# Rbm25 (RNA binding motif protein 25) in Rattus norvegicus

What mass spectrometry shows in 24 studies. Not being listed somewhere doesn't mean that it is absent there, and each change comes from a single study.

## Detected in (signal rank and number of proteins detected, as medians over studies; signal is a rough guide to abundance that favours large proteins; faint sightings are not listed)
- R28 cells; rank 360 of 4200 (1 study)
- primary hepatocytes; rank 610 of 2200 (1 study)
- NR8383 cells; rank 1400 of 6000 (1 study)
- INS-1E cells; rank 1800 of 10000 (1 study)
- bone marrow mesenchymal stromal cells; rank 2200 of 7300 (1 study)
- RCS cells; rank 1600 of 3400 (1 study)
- liver; rank 1700 of 3800 (2 studies, 1100 to 2300)
- submandibular gland; rank 1900 of 4700 (1 study)
- cardiomyocytes; rank 1900 of 4700 (2 studies, 1800 to 2000)
- neurointermediate lobe of pituitary; rank 2400 of 7000 (1 study)
- heart left ventricle; rank 1700 of 3300 (1 study)
- hippocampus; rank 2200 of 5600 (3 studies, 1900 to 2800)
- oligodendrocyte precursor cells; rank 1800 of 3400 (1 study)
- cardiomyocyte-neuron co-culture; rank 1500 of 2500 (1 study)
- cerebellum molecular layer; rank 2300 of 5100 (1 study)
- kidney tubules; rank 2900 of 5900 (1 study)
- glomerulus; rank 3100 of 6200 (1 study)
- frontal cortex; rank 3600 of 6700 (1 study)
- cerebellar white matter; rank 3100 of 4900 (1 study)
- right ventricle; rank 3300 of 5300 (1 study)
- right atrium; rank 3600 of 5700 (1 study)
- left ventricle; rank 3600 of 5400 (1 study)
- spinal cord; rank 4100 of 6900 (2 studies, 4000 to 4100)
- left atrium; rank 3700 of 5600 (1 study)

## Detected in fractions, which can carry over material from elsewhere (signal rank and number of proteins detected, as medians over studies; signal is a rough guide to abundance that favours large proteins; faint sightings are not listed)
- INS-1E cells, nucleus; rank 530 of 9300 (1 study)
- INS-1E cells, membranes; rank 1500 of 9300 (1 study)

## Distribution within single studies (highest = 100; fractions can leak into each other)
- fractions of INS-1E cells: nucleus 100, membranes 16, whole 13, cytoplasm 1

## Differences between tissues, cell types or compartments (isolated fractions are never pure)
- cytoplasm vs total lysate, in Rattus norvegicus INS-1E cells: 40× lower (n=3)
- nucleus vs total lysate, in Rattus norvegicus INS-1E cells: 7× higher (n=3)